## Arabidopsis thaliana At5g54860, Probable folate-biopterin transporter 4

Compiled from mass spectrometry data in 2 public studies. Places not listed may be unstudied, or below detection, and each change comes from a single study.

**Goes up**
  leaves of mature rosette of Arabidopsis thaliana; ciaf1-1 mutant vs wild type Col-0: 1.3-fold (n=2)
  leaves of 28-day-old Arabidopsis thaliana plants; pNHP1 line vs wild type: quantified only in pNHP1 (n=3)
  leaves of 28-day-old Arabidopsis thaliana plants; pNHP2 line vs wild type: quantified only in pNHP2 (n=3)